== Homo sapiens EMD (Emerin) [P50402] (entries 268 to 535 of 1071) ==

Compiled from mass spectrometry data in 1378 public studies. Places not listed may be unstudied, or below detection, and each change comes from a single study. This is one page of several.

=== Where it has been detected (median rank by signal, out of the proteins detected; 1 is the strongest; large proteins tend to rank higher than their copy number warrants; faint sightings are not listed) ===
KG-1 cells; rank 1200 of 6000 (1 study)
HGEK-16 gingival keratinocytes (Homo sapiens with Aggregatibacter actinomycetemcomitans); rank 870 of 3300 (1 study)
interventricular septum; rank 1100 of 5400 (1 study)
HEK293T cells (Homo sapiens with Human immunodeficiency virus 1); rank 430 of 800 (1 study)
adrenal gland; rank 1200 of 6300 (3 studies, 510 to 2200)
OVCAR-3 cells; rank 1300 of 7300 (3 studies, 1300 to 1400)
liver endothelial cells; rank 1400 of 8400 (1 study)
HGEK-16 gingival keratinocytes (Homo sapiens with Aggregatibacter aphrophilus); rank 880 of 3300 (1 study)
Calu-3 cells (Homo sapiens with Severe acute respiratory syndrome coronavirus 2); rank 1300 of 7400 (4 studies, 720 to 2200)
HFE145 cells; rank 750 of 2400 (1 study)
RPMI-8226 cells; rank 1100 of 4900 (3 studies, 1000 to 1500)
DLD-1 cells; rank 950 of 3800 (9 studies, middle half 820 to 1400)
HGEK-16 gingival keratinocytes; rank 850 of 3100 (1 study)
A375R cells; rank 1200 of 5600 (1 study)
induced regulatory T cells; rank 910 of 3500 (1 study)
PLB-985 cells; rank 1200 of 5900 (1 study)
embryonic stem cells; rank 1300 of 7100 (6 studies, 530 to 4400)
A549 cells (Homo sapiens with Human adenovirus C serotype 5); rank 1200 of 5600 (1 study)
exocrine pancreas; rank 1200 of 5800 (2 studies, 760 to 1600)
brain endothelial cells; rank 1400 of 8500 (1 study)
epidermis; rank 740 of 2300 (3 studies, 220 to 890)
MD55A3 cells; rank 1400 of 7700 (1 study)
BJ-5ta cells; rank 1200 of 6400 (1 study)
AC16 cells (Homo sapiens with Severe acute respiratory syndrome coronavirus 2); rank 1000 of 4400 (1 study)
oral squamous cell carcinoma; rank 1000 of 4600 (1 study)
ovarian tumor; rank 1300 of 7300 (3 studies, 1100 to 1600)
MRC-5 cells (Homo sapiens with Simian adenovirus Y25 with Severe acute respiratory syndrome coronavirus 2); rank 1200 of 5900 (1 study)
NB1 cells; rank 1400 of 8300 (2 studies, 980 to 1900)
A549-ACE2 cells; rank 1200 of 5700 (3 studies, 1000 to 1900)
mobilized peripheral blood CD34+ cells; rank 1400 of 8300 (1 study)
stratum corneum; rank 930 of 3500 (1 study)
small airway; rank 800 of 2600 (1 study)
HFE cells; rank 640 of 1700 (1 study)
urothelial tumor cells; rank 960 of 3700 (1 study)
iPSC-derived astrocytes (Homo sapiens with JC polyomavirus); rank 1400 of 7600 (1 study)
double-positive cells; rank 1200 of 5800 (1 study)
neurons; rank 1200 of 5800 (1 study)
bone marrow stromal cells; rank 840 of 2800 (2 studies, 710 to 970)
MEL202 R625G-DEG cells; rank 1400 of 7900 (1 study)
ovary; rank 950 of 3600 (2 studies, 740 to 1200)
exocrine pancreas parenchyma; rank 780 of 2500 (1 study)
SCC13 cells; rank 1000 of 4400 (1 study)
blood outgrowth endothelial cells; rank 1400 of 8300 (1 study)
metastatic pancreatic ductal adenocarcinoma tumor; rank 1300 of 7000 (1 study)
breast tumor; rank 900 of 3200 (9 studies, middle half 710 to 960)
MCF-7 cells; rank 1100 of 4600 (32 studies, middle half 880 to 1500)
UT-7 cells; rank 1200 of 5900 (1 study)
HBEC3-KT cells; rank 1100 of 4600 (1 study)
astrocytes (Homo sapiens with Severe acute respiratory syndrome coronavirus 2); rank 1200 of 5600 (1 study)
umbilical vein endothelial cells; rank 1000 of 4100 (6 studies, 890 to 2300)
stem cell-derived cardiomyocyte aggregates; rank 1000 of 4000 (1 study)
maternal-fetal contact region; rank 560 of 1200 (1 study)
SK-N-BE(2) cells (Homo sapiens with Human alphaherpesvirus 3); rank 1200 of 5600 (1 study)
A375 cells; rank 1200 of 5900 (14 studies, middle half 1100 to 1400)
naive B cells; rank 930 of 3300 (2 studies, 640 to 1200)
astrocytes (Homo sapiens with Human immunodeficiency virus 1 with Severe acute respiratory syndrome coronavirus 2); rank 1200 of 5600 (1 study)
MV4-11 cells; rank 1300 of 6300 (6 studies, 760 to 2200)
786-O cells; rank 760 of 2200 (1 study)
SK-OV-3 cells; rank 1000 of 3900 (5 studies, 880 to 1800)
liver spheroids; rank 1300 of 5900 (1 study)
MM6 cells; rank 1300 of 5900 (1 study)
iPS cells; rank 940 of 3400 (5 studies, 850 to 1400)
hepatic stellate cells; rank 1300 of 6400 (1 study)
gastric tumor stroma; rank 640 of 1500 (1 study)
glomerulus; rank 700 of 1800 (4 studies, 560 to 860)
LS174T cells; rank 1100 of 4700 (2 studies, 680 to 1600)
ACH-3P cells; rank 840 of 2600 (1 study)
hTERT RPE-1 cells; rank 1400 of 7100 (3 studies, 1400 to 1900)
chronic lymphocytic leukemia cells; rank 1000 of 3800 (3 studies, 1000 to 1200)
SK-N-SH cells; rank 950 of 3300 (1 study)
lung tumor; rank 1100 of 4700 (5 studies, 1100 to 2100)
glioblastoma cells; rank 1300 of 6400 (5 studies, 870 to 2200)
peripheral blood mononuclear cells; rank 1300 of 5900 (5 studies, 380 to 1300)
granulosa cells; rank 1000 of 4000 (4 studies, 590 to 1300)
ML-2 cells; rank 1300 of 5800 (1 study)
skin; rank 980 of 3400 (9 studies, middle half 860 to 1100)
LNCaP AI cells; rank 1400 of 6700 (1 study)
SW480 and SW620 cells; rank 1000 of 3700 (1 study)
activated CD4+ T cells; rank 990 of 3400 (1 study)
SK-N-SH cells (Homo sapiens with Severe acute respiratory syndrome coronavirus 2); rank 1100 of 4600 (1 study)
HBLAK cells; rank 830 of 2400 (1 study)
THP-1 cells; rank 1300 of 6100 (6 studies, 370 to 1900)
meibomian gland carcinoma cells; rank 1000 of 3800 (1 study)
PL-21 cells; rank 1300 of 5700 (1 study)
HGEK-16 gingival keratinocytes (Homo sapiens with Aggregatibacter aphrophilus with Aggregatibacter actinomycetemcomitans); rank 980 of 3300 (1 study)
GP2d cells; rank 1300 of 6200 (1 study)
sperm; rank 1200 of 5000 (5 studies, 820 to 3500)
bladder cancer cell lines; rank 1200 of 4900 (1 study)
pericytes; rank 1400 of 6500 (1 study)
DKFZ-BT66 cells; rank 1300 of 5700 (1 study)
ARPE-19 cells; rank 1400 of 6600 (2 studies)
NCH82 cells; rank 870 of 2600 (1 study)
MOLM-13 cells; rank 1300 of 5800 (3 studies, 610 to 1800)
Jurkat cells; rank 1400 of 6200 (15 studies, middle half 900 to 2000)
MKN cells; rank 810 of 2200 (1 study)
T cells; rank 1100 of 3700 (7 studies, 470 to 2000)
H4 cells; rank 1200 of 5100 (1 study)
pancreatic stroma; rank 780 of 2000 (1 study)
SK-N-SH cells (Homo sapiens with West Nile virus); rank 990 of 3200 (1 study)
Mast97 cells; rank 1600 of 8700 (1 study)
myoblasts (Homo sapiens with Zika virus); rank 1000 of 3300 (1 study)
bile duct; rank 1200 of 4600 (1 study)
cultured cancer cells; rank 1600 of 8300 (1 study)
heart; rank 1000 of 3500 (4 studies, 740 to 1300)
DKFZ-BT40 cells; rank 1300 of 5600 (1 study)
KCNR cells; rank 1600 of 8700 (1 study)
A2780 cells; rank 1400 of 6100 (4 studies, 1300 to 4000)
QH cells; rank 1000 of 3500 (1 study)
brain organoids (Homo sapiens with Oropouche virus); rank 1300 of 5200 (1 study)
testis; rank 1100 of 3900 (2 studies, 1000 to 1200)
BT-474 cells; rank 1600 of 8000 (2 studies, 980 to 2200)
U2OS cells; rank 1300 of 5200 (18 studies, middle half 910 to 1500)
perirhinal cortex; rank 1200 of 4900 (1 study)
telencephalic organoids; rank 1400 of 5900 (1 study)
MDA-MB-231 cells; rank 1200 of 4600 (34 studies, middle half 940 to 1500)
myospheres; rank 880 of 2500 (1 study)
mesangial cells; rank 1500 of 6800 (1 study)
cancer-associated fibroblasts; rank 1500 of 6700 (2 studies, 1300 to 1600)
LNCaP cells; rank 1300 of 5000 (8 studies, middle half 890 to 1700)
OCI-AML3 cells; rank 1200 of 4300 (3 studies, 770 to 1200)
tumor; rank 1400 of 6200 (1 study)
ovarian carcinoma; rank 1200 of 4400 (1 study)
SK-MEL-239 cells; rank 1200 of 4700 (1 study)
SUIT-2 cells; rank 900 of 2500 (1 study)
urothelial tumoroids; rank 1100 of 3800 (1 study)
HCC38 cells; rank 560 of 960 (1 study)
H1299 cells; rank 1500 of 7300 (3 studies, 400 to 1700)
kidney tubulointerstitium; rank 1500 of 6800 (1 study)
RKO cells; rank 1300 of 5200 (9 studies, middle half 900 to 1900)
HD-MB03 cells; rank 1200 of 4300 (2 studies, 1000 to 1400)
HPAF-II cells; rank 940 of 2700 (3 studies, 890 to 1200)
COR-L24 cells; rank 1700 of 8500 (1 study)
meninges; rank 1000 of 3100 (1 study)
SU.86.86 cells; rank 1600 of 7900 (1 study)
Ewing sarcoma xenograft tumors (Homo sapiens with Mus musculus); rank 1400 of 5600 (1 study)
cerebral organoids; rank 1400 of 5700 (8 studies, middle half 880 to 2300)
A549-hACE2 cells (Homo sapiens with Severe acute respiratory syndrome coronavirus 2); rank 1500 of 6700 (1 study)
SK-N-SH cells (Homo sapiens with Japanese encephalitis virus); rank 1000 of 3200 (1 study)
monocytes; rank 990 of 2900 (4 studies, 850 to 1200)
synovial membrane; rank 1500 of 7000 (1 study)
iPSC-derived cardiomyocytes; rank 1200 of 4600 (8 studies, middle half 1000 to 1300)
MNT-1 cells; rank 1400 of 5800 (2 studies, 890 to 1900)
pancreatic tumor; rank 1300 of 5100 (4 studies, 860 to 2000)
myotubes; rank 920 of 2500 (3 studies, 270 to 1100)
colon cancer cells; rank 1400 of 6100 (1 study)
HPDE cells; rank 930 of 2500 (1 study)
HCCLM3 cells; rank 1400 of 5800 (1 study)
HMy2.C1R cells; rank 1600 of 7700 (1 study)
pancreatic neuroendocrine neoplasm; rank 1600 of 7000 (1 study)
IGROV1 cells; rank 1300 of 5200 (1 study)
A549-hACE2 cells; rank 1500 of 6700 (1 study)
mature monocyte-derived dendritic cells; rank 1200 of 3800 (1 study)
SW1990 cells; rank 1600 of 7000 (1 study)
T47D cells; rank 1100 of 3800 (5 studies, 910 to 2000)
CD8+ T cells; rank 910 of 2400 (4 studies, 480 to 1500)
Huh1 cells; rank 1400 of 5900 (2 studies, 1300 to 1600)
kidney tubular epithelial cells; rank 1800 of 9200 (1 study)
colon; rank 1200 of 4300 (8 studies, middle half 900 to 1500)
breast cell lines; rank 910 of 2300 (1 study)
SCaBER cells; rank 1400 of 5400 (1 study)
embryo; rank 650 of 1200 (1 study)
tonsil; rank 1300 of 5000 (1 study)
HK-2 cells (Homo sapiens with Severe acute respiratory syndrome coronavirus 2); rank 1200 of 4300 (1 study)
HPNE cells; rank 1300 of 4900 (1 study)
aortic smooth muscle cells; rank 1400 of 5300 (1 study)
temporal cortex; rank 1300 of 4800 (2 studies, 1100 to 1600)
HFFF2 cells; rank 1600 of 6700 (1 study)
cytotrophoblast progenitor cells; rank 1000 of 2900 (1 study)
NT2-D1 cells; rank 1300 of 4800 (1 study)
HCT-15 cells; rank 1500 of 5900 (2 studies, 1300 to 1700)
OE19 cells; rank 1100 of 3200 (1 study)
A549 cells (Homo sapiens with Simian adenovirus Y25 with Severe acute respiratory syndrome coronavirus 2); rank 1500 of 6400 (1 study)
LP-1 cells; rank 1700 of 8100 (1 study)
Huh7 cells; rank 1600 of 7300 (10 studies, middle half 1100 to 2400)
LN-229 cells; rank 1000 of 2900 (1 study)
aortic endothelial cells; rank 1500 of 6100 (2 studies, 1300 to 1700)
transplanted colon organoids; rank 1300 of 4700 (1 study)
heart left ventricle; rank 1300 of 4300 (4 studies, 970 to 2400)
hippocampal graft (Homo sapiens with Mus musculus); rank 1700 of 7600 (1 study)
craniopharyngioma; rank 1200 of 3600 (1 study)
MRC-5 cells; rank 1200 of 3500 (3 studies, 670 to 1800)
PEO1 cells; rank 1500 of 6300 (1 study)
mature monocyte-derived dendritic cells (Homo sapiens with human herpesvirus 2); rank 1200 of 3800 (1 study)
placental villi (Homo sapiens with Zika virus); rank 1100 of 3200 (1 study)
cerebellum; rank 1200 of 3700 (5 studies, 880 to 2500)
colon organoids; rank 1400 of 5400 (2 studies, 1200 to 1700)
K029A cells; rank 1600 of 6600 (1 study)
MAST109 cells; rank 1800 of 8700 (1 study)
gastric tumor tissue; rank 750 of 1500 (1 study)
myocardium; rank 1000 of 2800 (1 study)
PC-3 and PC-3M cells; rank 1000 of 2600 (1 study)
A549 cells (Homo sapiens with Severe acute respiratory syndrome coronavirus 2); rank 1200 of 4100 (4 studies, 680 to 1700)
UM-UC-3 cells; rank 1300 of 4100 (2 studies, 980 to 1600)
iPSC-derived myoblasts; rank 1500 of 5700 (1 study)
pancreatic β-like cell spheroids; rank 960 of 2400 (1 study)
RERF-LC-KJ cells; rank 1100 of 3300 (1 study)
A673 cells; rank 1500 of 5900 (2 studies)
iPSC-derived cardiac cells; rank 1600 of 6800 (1 study)
entorhinal cortex; rank 1400 of 4800 (1 study)
KM12C cells; rank 1600 of 6800 (1 study)
RS4;11 cells; rank 1500 of 5800 (1 study)
memory T cells; rank 1500 of 5500 (1 study)
foreskin fibroblasts; rank 1100 of 3000 (3 studies, 560 to 1800)
monocyte-derived mature dendritic cells (Homo sapiens with Human alphaherpesvirus 2); rank 1200 of 3900 (1 study)
OCI-AML5 cells; rank 1500 of 5900 (1 study)
SW620 cells; rank 1400 of 5000 (6 studies, 600 to 2100)
HEL92.1.7 cells; rank 1500 of 5800 (1 study)
DU145 cells; rank 1600 of 6200 (2 studies, 1000 to 2100)
UPMM2 cells; rank 1100 of 3000 (1 study)
neural stem cell spheroids; rank 1000 of 2600 (1 study)
femoral artery; rank 1200 of 3600 (1 study)
lung; rank 1200 of 3400 (9 studies, middle half 960 to 1400)
monocyte-derived mature dendritic cells; rank 1200 of 3900 (1 study)
pancreatic tumor epithelium; rank 1100 of 3200 (1 study)
ECRF24 cells; rank 1200 of 3300 (1 study)
EOL-1 cells; rank 1500 of 5900 (1 study)
monocyte-derived macrophages; rank 1300 of 3900 (8 studies, middle half 1100 to 1500)
SD-1 cells; rank 1500 of 5700 (1 study)
adipocytes; rank 1200 of 3700 (2 studies, 1000 to 1400)
143B cells; rank 1400 of 4500 (1 study)
UPMM3 cells; rank 1200 of 3200 (1 study)
A-498 cells; rank 1500 of 5300 (2 studies, 1400 to 1600)
MDA-MB-415 cells; rank 1300 of 4000 (1 study)
ME-1 cells; rank 1500 of 5800 (1 study)
brainstem organoids; rank 1100 of 3000 (1 study)
SKM-1 cells; rank 1600 of 6000 (1 study)
HFFF-TERT fibroblasts; rank 1700 of 6900 (2 studies, 1400 to 2000)
pheochromocytoma cells; rank 1200 of 3600 (1 study)
blood serum; rank 740 of 1300 (1 study)
CaOV3 cells; rank 1500 of 5000 (1 study)
esophagus; rank 1200 of 3400 (5 studies, 850 to 2400)
MCF7 and T47D cells; rank 1800 of 7400 (1 study)
HK-2 cells; rank 1400 of 4600 (2 studies, 1100 to 1700)
liver sinusoidal endothelial cells; rank 1700 of 6800 (1 study)
OKF6/TERT1 cells; rank 1300 of 4100 (1 study)
HFFF-TERT fibroblasts (Homo sapiens with Vaccinia virus); rank 1700 of 6900 (2 studies, 1500 to 2000)
SeAx cells; rank 1200 of 3500 (1 study)
H4 neuroglioma cells; rank 1200 of 3500 (1 study)
KMS-34 cells; rank 1400 of 4700 (1 study)
MUTZ-3 cells; rank 1300 of 4200 (1 study)
placental villi; rank 1200 of 3200 (1 study)
monocyte-derived mature dendritic cells (Homo sapiens with Human alphaherpesvirus 1); rank 1300 of 3900 (1 study)
meningioma; rank 970 of 2100 (1 study)
A1847 cells; rank 1400 of 4400 (1 study)
epithelium overlying fibroblastic foci; rank 1000 of 2500 (1 study)
Merkel cell carcinoma xenograft tumor (Homo sapiens with Mus musculus); rank 2200 of 11000 (1 study)
pancreatic islets; rank 1400 of 4700 (3 studies, 1100 to 1900)
pancreatic ductal adenocarcinoma xenograft (Homo sapiens with Mus musculus); rank 1100 of 2800 (1 study)
Caco-2 cells (Homo sapiens with Severe acute respiratory syndrome coronavirus 2); rank 1500 of 5100 (4 studies, 810 to 2100)
mature monocyte-derived dendritic cells (Homo sapiens with human herpesvirus 1); rank 1300 of 3800 (1 study)
trophoblast stem cells; rank 1500 of 5200 (2 studies, 1200 to 1800)
IMR-32 cells; rank 1200 of 3200 (1 study)
midbrain organoids; rank 1400 of 4400 (2 studies, 1000 to 1800)
MOLT-4 cells; rank 1600 of 5600 (2 studies, 1300 to 1900)
NB4 cells; rank 1500 of 4900 (2 studies, 1200 to 1800)
KBM-7 cells; rank 1800 of 7500 (1 study)
substantia nigra; rank 1500 of 5000 (2 studies, 1400 to 1600)
colon goblet cells; rank 1700 of 6800 (1 study)
colon submucosa/wall; rank 1200 of 3000 (1 study)
patient-derived tumoroids; rank 1700 of 6600 (1 study)
lymphoblastoid cells; rank 1300 of 3600 (2 studies, 1200 to 1300)
right atrium; rank 1500 of 5200 (2 studies, 1100 to 2000)
premotor cortex; rank 1300 of 3700 (1 study)
QBI-293 cells; rank 1800 of 7000 (1 study)
frontal lobe; rank 1200 of 3000 (1 study)
iPSC-derived retinal pigment epithelium; rank 1900 of 7600 (1 study)
Caco-2 cells; rank 1500 of 4900 (6 studies, 460 to 2200)
olfactory neuroepithelial cells; rank 1200 of 2900 (1 study)